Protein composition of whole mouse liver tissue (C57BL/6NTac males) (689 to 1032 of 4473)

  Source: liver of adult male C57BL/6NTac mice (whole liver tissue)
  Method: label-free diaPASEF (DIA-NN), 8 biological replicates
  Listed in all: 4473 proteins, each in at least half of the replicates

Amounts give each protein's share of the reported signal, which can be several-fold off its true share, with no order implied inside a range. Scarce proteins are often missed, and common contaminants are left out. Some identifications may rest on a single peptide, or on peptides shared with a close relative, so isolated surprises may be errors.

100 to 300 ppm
  Arylacetamide deacetylase (Aadac)
  Costars family protein ABRACL (Abracl)
  Long-chain specific acyl-CoA dehydrogenase, mitochondrial (Acadl)
  Medium-chain specific acyl-CoA dehydrogenase, mitochondrial (Acadm)
  Short-chain specific acyl-CoA dehydrogenase, mitochondrial (Acads)
  Cytoplasmic aconitate hydratase (Aco1)
  Aconitate hydratase, mitochondrial (Aco2)
  Peroxisomal acyl-coenzyme A oxidase 1 (Acox1)
  Long-chain-fatty-acid--CoA ligase 1 (Acsl1)
  Actin, cytoplasmic 2 (Actg1)
  Acireductone dioxygenase (Adi1)
  Adenosine kinase (Adk)
  Alanine--glyoxylate aminotransferase (Agxt)
  Aminoacyl tRNA synthase complex-interacting multifunctional protein 1 (Aimp1)
  AH receptor-interacting protein (Aip)
  Aldo-keto reductase family 1 member A1 (Akr1a1)
  Aflatoxin B1 aldehyde reductase member 2 (Akr7a2)
  Aldehyde dehydrogenase family 3 member A2 (Aldh3a2)
  2-aminomuconic semialdehyde dehydrogenase (Aldh8a1)
  4-trimethylaminobutyraldehyde dehydrogenase (Aldh9a1)
  THO complex subunit 4 (Alyref)
  Alpha-methylacyl-CoA racemase (Amacr)
  Aldehyde oxidase 3 (Aox3/Aox1)
  Apolipoprotein A-V (Apoa5)
  Apolipoprotein C-III (Apoc3)
  Arginine and glutamate-rich protein 1 (Arglu1)
  Arylsulfatase B (Arsb)
  Asialoglycoprotein receptor 2 (Asgr2)
  ATP synthase F(0) complex subunit g, mitochondrial (Atp5mg)
  ATP synthase F(0) complex subunit k, mitochondrial (Atp5mk)
  Ataxin-2-like protein (Atxn2l)
  BRISC and BRCA1-A complex member 1 (Babam1)
  Brain acid soluble protein 1 (Basp1)
  D-beta-hydroxybutyrate dehydrogenase, mitochondrial (Bdh1)
  BET1 homolog (Bet1)
  Bridging integrator 2 (Bin2/Bin1)
  BCL2/adenovirus E1B 19 kDa protein-interacting protein 3-like (Bnip3l)
  Carbonic anhydrase 14 (Ca14)
  F-actin-capping protein subunit alpha-1 (Capza1/Capza2)
  Caveolae-associated protein 1 (Cavin1)
  Chromobox protein homolog 1 (Cbx1)
  Coiled-coil domain-containing protein 43 (Ccdc43)
  Coiled-coil domain-containing protein 9 (Ccdc9)
  Scavenger receptor cysteine-rich type 1 protein M130 (Cd163)
  CD44 antigen (Cd44)
  CD99 antigen (Cd99)
  Cyclin-dependent kinase 4 inhibitor C (Cdkn2c)
  Liver carboxylesterase 1 (Ces1/Ces1f)
  Cold-inducible RNA-binding protein (Cirbp)
  Tetranectin (Clec3b)
  COX assembly mitochondrial protein 2 homolog (Cmc2)
  Calponin-2 (Cnn2/Cnn3)
  Cytochrome c oxidase assembly factor 6 homolog (Coa6)
  Cytochrome c oxidase assembly factor 7 (Coa7)
  Cordon-bleu protein-like 1 (Cobll1)
  Collagen alpha-1(I) chain (Col1a1)
  Collagen alpha-2(I) chain (Col1a2)
  COMM domain-containing protein 8 (Commd8)
  Catechol O-methyltransferase (Comt)
  COP9 signalosome complex subunit 8 (Cops8)
  Complement component receptor 1-like protein (Cr1l)
  Cyclic AMP-responsive element-binding protein 1 (Creb1)
  Peroxisomal carnitine O-octanoyltransferase (Crot)
  Casein kinase II subunit beta (Csnk2b)
  Dipeptidyl peptidase 1 (Ctsc)
  Spliceosome-associated protein CWC15 homolog (Cwc15)
  Sterol 26-hydroxylase, mitochondrial (Cyp27a1)
  Cytochrome P450 2C29 (Cyp2c29)
  Cytochrome P450 2C70 (Cyp2c70)
  Cytochrome P450 2D26 (Cyp2d26)
  Disabled homolog 2 (Dab2)
  dCTP pyrophosphatase 1 (Dctpp1)
  Putative hydrolase DDAH2 (Ddah2)
  2,4-dienoyl-CoA reductase [(3E)-enoyl-CoA-producing], mitochondrial (Decr1)
  Dihydrolipoyllysine-residue acetyltransferase component of pyruvate dehydrogenase complex, mitochondrial (Dlat)
  Dihydrolipoyllysine-residue succinyltransferase component of 2-oxoglutarate dehydrogenase complex, mitochondrial (Dlst)
  Deoxynucleotidyltransferase terminal-interacting protein 2 (Dnttip2)
  Dipeptidyl peptidase 4 (Dpp4)
  Desmoglein-2 (Dsg2)
  Delta(3,5)-Delta(2,4)-dienoyl-CoA isomerase, mitochondrial (Ech1)
  Enoyl-CoA hydratase, mitochondrial (Echs1)
  Extracellular matrix protein 1 (Ecm1)
  Peroxisomal bifunctional enzyme (Ehhadh)
  Eukaryotic translation initiation factor 5 (Eif5)
  Elongin-B (Elob)
  Elongin-C (Eloc)
  Emerin (Emd)
  EMILIN-1 (Emilin1)
  Bis(5'-adenosyl)-triphosphatase enpp4 (Enpp4)
  ELKS/Rab6-interacting/CAST family member 1 (Erc1)
  ERBB receptor feedback inhibitor 1 (Errfi1)
  Electron transfer flavoprotein-ubiquinone oxidoreductase, mitochondrial (Etfdh)
  Protein eva-1 homolog A (Eva1a)
  Ezrin (Ezr/Msn/Rdx)
  Fatty acid-binding protein, intestinal (Fabp2)
  Protein FAM107B (Fam107b)
  Protein Noxp20 (Fam114a1)
  Protein FAM25A (Fam25a)
  Fasciculation and elongation protein zeta-2 (Fez2)
  Fumarate hydratase, mitochondrial (Fh)
  Pre-mRNA 3'-end-processing factor FIP1 (Fip1l1)
  Peptidyl-prolyl cis-trans isomerase FKBP2 (Fkbp2)
  Flavin-containing monooxygenase 5 (Fmo5)
  Fibronectin (Fn1)
  Formimidoyltransferase-cyclodeaminase (Ftcd)
  Ras GTPase-activating protein-binding protein 2 (G3bp2)
  H/ACA ribonucleoprotein complex subunit 1 (Gar1)
  GTPase IMAP family member 4 (Gimap4)
  Glutaredoxin-3 (Glrx3)
  Ganglioside GM2 activator (Gm2a)
  Glia maturation factor beta (Gmfb)
  Aspartate aminotransferase, cytoplasmic (Got1)
  Gephyrin (Gphn)
  Phosphatidylinositol-glycan-specific phospholipase D (Gpld1)
  G protein-regulated inducer of neurite outgrowth 3 (Gprin3)
  GRIP1-associated protein 1 (Gripap1)
  G-rich sequence factor 1 (Grsf1)
  Transcription initiation factor IIA subunit 1 (Gtf2a1)
  General transcription factor IIE subunit 2 (Gtf2e2)
  H-2 class I histocompatibility antigen, Q10 alpha chain (H2-Q10/H2-D1/H2-K1)
  2-hydroxyacyl-CoA lyase 1 (Hacl1)
  Hydroxyacyl-coenzyme A dehydrogenase, mitochondrial (Hadh)
  Hepatoma-derived growth factor-related protein 2 (Hdgfl2)
  Vigilin (Hdlbp)
  High mobility group protein B3 (Hmgb3)
  Heterogeneous nuclear ribonucleoprotein H2 (Hnrnph2)
  Protein Hook homolog 3 (Hook3)
  Hippocalcin-like protein 1 (Hpcal1)
  Hemopexin (Hpx)
  Heat shock factor-binding protein 1 (Hsbp1)
  Heat shock 70 kDa protein 1B (Hspa1b)
  Isocitrate dehydrogenase [NADP], mitochondrial (Idh2)
  Interferon-induced 35 kDa protein homolog (Ifi35)
  Interferon-induced protein with tetratricopeptide repeats 3 (Ifit3)
  Interferon-induced transmembrane protein 2 (Ifitm2)
  Immunoglobulin-binding protein 1 (Igbp1)
  Insulin-like growth factor-binding protein 7 (Igfbp7)
  NF-kappa-B essential modulator (Ikbkg)
  Ras GTPase-activating-like protein IQGAP2 (Iqgap2)
  Iron-sulfur cluster assembly enzyme ISCU (Iscu)
  Pre-mRNA-splicing factor ISY1 homolog (Isy1)
  Integrin alpha-1 (Itga1)
  Inosine triphosphate pyrophosphatase (Itpa)
  Iodotyrosine deiodinase 1 (Iyd)
  Kynurenine 3-monooxygenase (Kmo)
  Ragulator complex protein LAMTOR1 (Lamtor1)
  Cytosol aminopeptidase (Lap3)
  Plastin-2 (Lcp1/Pls3)
  Low-density lipoprotein receptor (Ldlr)
  RNA polymerase-associated protein LEO1 (Leo1)
  Mitochondrial proton/calcium exchanger protein (Letm1)
  Legumain (Lgmn)
  LIM domain and actin-binding protein 1 (Lima1)
  Protein lin-7 homolog C (Lin7c/Lin7a)
  Protein ERGIC-53 (Lman1)
  Vesicular integral-membrane protein VIP36 (Lman2)
  Lipoma-preferred partner homolog (Lpp)
  Leucine-rich repeat flightless-interacting protein 2 (Lrrfip2)
  Putative RNA-binding protein Luc7-like 1 (Luc7l)
  Putative RNA-binding protein Luc7-like 2 (Luc7l2)
  Luc7-like protein 3 (Luc7l3)
  Lymphatic vessel endothelial hyaluronic acid receptor 1 (Lyve1)
  Protein LZIC (Lzic)
  Cation-dependent mannose-6-phosphate receptor (M6pr)
  Amine oxidase [flavin-containing] B (Maob)
  Ensconsin (Map7)
  MAPK-interacting and spindle-stabilizing protein-like (Mapk1ip1l)
  MARCKS-related protein (Marcksl1)
  NADP-dependent malic enzyme (Me1)
  Methylmalonyl-CoA mutase, mitochondrial (Mmut)
  Molybdopterin synthase sulfur carrier subunit (Mocs2)
  U3 small nucleolar ribonucleoprotein protein MPP10 (Mphosph10)
  Large ribosomal subunit protein bL17m (Mrpl17)
  Large ribosomal subunit protein mL43 (Mrpl43)
  Small ribosomal subunit protein mS31 (Mrps31)
  Mitochondrial peptide methionine sulfoxide reductase (Msra)
  ATP synthase F(0) complex subunit 8 (Mtatp8)
  Mitochondrial fission regulator 1-like (Mtfr1l)
  C-1-tetrahydrofolate synthase, cytoplasmic (Mthfd1)
  Protein MTSS 1 (Mtss1)
  Myosin-9 (Myh9)
  N-alpha-acetyltransferase 30 (Naa30)
  N-acylethanolamine-hydrolyzing acid amidase (Naaa)
  Nuclear autoantigenic sperm protein (Nasp)
  NAD(P)H-hydrate epimerase (Naxe)
  Protein NDRG1 (Ndrg1)
  NADH dehydrogenase [ubiquinone] 1 alpha subcomplex subunit 12 (Ndufa12)
  NADH dehydrogenase [ubiquinone] 1 alpha subcomplex subunit 8 (Ndufa8)
  NADH dehydrogenase [ubiquinone] 1 alpha subcomplex assembly factor 2 (Ndufaf2)
  NADH dehydrogenase [ubiquinone] 1 beta subcomplex subunit 5, mitochondrial (Ndufb5)
  NADH dehydrogenase [ubiquinone] iron-sulfur protein 3, mitochondrial (Ndufs3)
  Nectin-2 (Nectin2)
  Nuclear transcription factor Y subunit beta (Nfyb)
  Na(+)/H(+) exchange regulatory cofactor NHE-RF2 (Nherf2)
  Nucleolar protein 16 (Nop16)
  Nucleolar protein 56 (Nop56)
  Neuritin (Nrn1)
  FMR1-interacting protein NUFIP2 (Nufip2)
  Ornithine aminotransferase, mitochondrial (Oat)
  Deubiquitinase OTUD6B (Otud6b)
  Ig alpha chain C region (P01878)
  Polyadenylate-binding protein-interacting protein 1 (Paip1)
  PRKC apoptosis WT1 regulator protein (Pawr)
  Protein PBDC1 (Pbdc1)
  Programmed cell death protein 4 (Pdcd4)
  Astrocytic phosphoprotein PEA-15 (Pea15)
  Peroxisomal biogenesis factor 19 (Pex19)
  Profilin-1 (Pfn1)
  Phosphoglucomutase-1 (Pgm1)
  Phosphatase and actin regulator 4 (Phactr4)
  14 kDa phosphohistidine phosphatase (Phpt1)
  Peptidyl-prolyl cis-trans isomerase NIMA-interacting 1 (Pin1)
  Peptidyl-prolyl cis-trans isomerase NIMA-interacting 4 (Pin4)
  Serum paraoxonase/arylesterase 1 (Pon1)
  Peptidyl-prolyl cis-trans isomerase B (Ppib)
  Peptidyl-prolyl cis-trans isomerase D (Ppid)
  Peptidyl-prolyl cis-trans isomerase F, mitochondrial (Ppif)
  Protein phosphatase 1A (Ppm1a)
  Protein phosphatase 1 regulatory subunit 12A (Ppp1r12a)
  Protein phosphatase inhibitor 2 (Ppp1r2)
  Protein phosphatase 1 regulatory subunit 7 (Ppp1r7)
  Calcineurin subunit B type 1 (Ppp3r1)
  Prolargin (Prelp)
  Prolyl-tRNA synthetase associated domain-containing protein 1 (Prorsd1)
  Protein PRRC2A (Prrc2a)
  PC4 and SFRS1-interacting protein (Psip1)
  Proteasome subunit alpha type-1 (Psma1)
  Proteasome subunit beta type-1 (Psmb1)
  26S proteasome regulatory subunit 6B (Psmc4)
  26S proteasome regulatory subunit 10B (Psmc6)
  26S proteasome non-ATPase regulatory subunit 4 (Psmd4)
  Proteasome activator complex subunit 2 (Psme2)
  Prostaglandin reductase 2 (Ptgr2)
  Glycogen phosphorylase, brain form (Pygb/Pygl)
  Glycogen phosphorylase, liver form (Pygl)
  UPF0688 protein C1orf174 homolog (Q80WR5)
  UPF0235 protein C15orf40 homolog (Q9CRC3)
  Ras-related protein Rab-11B (Rab11b)
  Ras-related protein Rab-9A (Rab9a)
  Histone-binding protein RBBP7 (Rbbp7)
  RNA binding motif protein, X-linked-like-1 (Rbmxl1/Rbmx)
  Retinol-binding protein 1 (Rbp1)
  Reticulocalbin-1 (Rcn1)
  Reticulocalbin-2 (Rcn2)
  Receptor expression-enhancing protein 6 (Reep6)
  Rho-related GTP-binding protein RhoB (Rhob/Rhoc/Rhoa)
  Large ribosomal subunit protein eL22 (Rpl22)
  Large ribosomal subunit protein uL24 (Rpl26)
  Large ribosomal subunit protein eL36 (Rpl36)
  Large ribosomal subunit protein uL30 (Rpl7)
  Small ribosomal subunit protein uS11 (Rps14)
  Small ribosomal subunit protein eS17 (Rps17)
  Small ribosomal subunit protein uS14 (Rps29)
  Small ribosomal subunit protein eS1 (Rps3a)
  Small ribosomal subunit protein uS2 (Rpsa)
  Ribosome biogenesis regulatory protein homolog (Rrs1)
  Protein S100-A13 (S100a13)
  Protein S100-A6 (S100a6)
  SUMO-activating enzyme subunit 1 (Sae1)
  Scaffold attachment factor B2 (Safb2)
  Small COPII coat GTPase SAR1B (Sar1b)
  Sarcosine dehydrogenase, mitochondrial (Sardh)
  U4/U6.U5 tri-snRNP-associated protein 1 (Sart1)
  45 kDa calcium-binding protein (Sdf4)
  Succinate dehydrogenase [ubiquinone] flavoprotein subunit, mitochondrial (Sdha)
  Succinate dehydrogenase assembly factor 2, mitochondrial (Sdhaf2)
  Protein transport protein Sec16A (Sec16a)
  Selenoprotein F (Selenof)
  Alpha-1-antitrypsin 1-3 (Serpina1c)
  Alpha-2-antiplasmin (Serpinf2)
  Splicing factor 3B subunit 4 (Sf3b4)
  Splicing factor, proline- and glutamine-rich (Sfpq)
  SH3 domain-binding glutamic acid-rich-like protein 3 (Sh3bgrl3)
  Shiftless antiviral inhibitor of ribosomal frameshifting protein homolog (Shfl)
  Serine hydroxymethyltransferase, mitochondrial (Shmt2)
  Shootin-1 (Shtn1)
  Ski oncogene (Ski)
  SLAIN motif-containing protein 2 (Slain2)
  Hepatic sodium/bile acid cotransporter (Slc10a1)
  Solute carrier family 22 member 1 (Slc22a1)
  Solute carrier family 25 member 3 (Slc25a3)
  Choline transporter-like protein 1 (Slc44a1)
  Solute carrier organic anion transporter family member 1A1 (Slco1a1)
  Sarcolemmal membrane-associated protein (Slmap)
  SNARE-associated protein Snapin (Snapin)
  U1 small nuclear ribonucleoprotein A (Snrpa)
  NHP2-like protein 1 (Snu13)
  Sorting nexin-1 (Snx1)
  Sorting nexin-2 (Snx2/Snx1)
  Sorting nexin-3 (Snx3)
  Spectrin alpha chain, erythrocytic 1 (Spta1/Sptan1)
  Steroid receptor RNA activator 1 (Sra1)
  Signal recognition particle 14 kDa protein (Srp14)
  Serine/arginine repetitive matrix protein 1 (Srrm1)
  Serine/arginine repetitive matrix protein 2 (Srrm2)
  Serine/arginine-rich splicing factor 4 (Srsf4)
  Y-linked testis-specific protein 1 (Ssty1)
  Signal transducing adapter molecule 1 (Stam)
  Starch-binding domain-containing protein 1 (Stbd1)
  Syntaxin-4 (Stx4)
  Syntaxin-8 (Stx8)
  Succinate--CoA ligase [ADP/GDP-forming] subunit alpha, mitochondrial (Suclg1)
  Sulfite oxidase, mitochondrial (Suox)
  Supervillin (Svil)
  Tubulin-specific chaperone cofactor E-like protein (Tbcel)
  Transcription factor A, mitochondrial (Tfam)
  Mitochondrial import inner membrane translocase subunit Tim9 (Timm9)
  Talin-1 (Tln1)
  Transmembrane emp24 domain-containing protein 9 (Tmed9)
  Transmembrane protein 205 (Tmem205)
  TATA element modulatory factor (Tmf1)
  Thymosin beta-10 (Tmsb10)
  TNFAIP3-interacting protein 1 (Tnip1)
  Target of Myb1 membrane trafficking protein (Tom1)
  Tubulin polymerization-promoting protein (Tppp)
  TP53-regulated inhibitor of apoptosis 1 (Triap1)
  Transcription intermediary factor 1-beta (Trim28)
  Telomerase RNA component interacting RNase (Trir)
  Thiosulfate sulfurtransferase/rhodanese-like domain-containing protein 3 (Tstd3)
  Tetratricopeptide repeat protein 1 (Ttc1)
  Elongation factor Tu, mitochondrial (Tufm)
  Alpha-taxilin (Txlna)
  Splicing factor U2AF 35 kDa subunit (U2af1)
  Ubiquitin-conjugating enzyme E2 B (Ube2b)
  Ubiquitin-conjugating enzyme E2 G2 (Ube2g2)
  Ubiquitin-conjugating enzyme E2 R2 (Ube2r2)
  Ubiquitin-like protein 4A (Ubl4a)
  Ubiquilin-2 (Ubqln2)
  Ubiquilin-4 (Ubqln4)
  UBX domain-containing protein 7 (Ubxn7)
  UDP-glucuronosyltransferase 1A9 (Ugt1a9/Ugt1a1/Ugt1a6)
  Cytochrome b-c1 complex subunit 2, mitochondrial (Uqcrc2)
  5-hydroxyisourate hydrolase (Urah)
  Urocanate hydratase (Uroc1)
  Vesicle-associated membrane protein 3 (Vamp3/Vamp2)
  Vesicle-associated membrane protein 5 (Vamp5)
  Valine--tRNA ligase (Vars1)
  Prefoldin subunit 3 (Vbp1)
  Vesicle transport through interaction with t-SNAREs homolog 1B (Vti1b)
  Vitronectin (Vtn)
  Actin-binding protein WASF2 (Wasf2)
  Zinc finger CCHC domain-containing protein 8 (Zcchc8)
  Zinc finger protein ZPR1 (Zpr1)
  Zinc finger Ran-binding domain-containing protein 2 (Zranb2)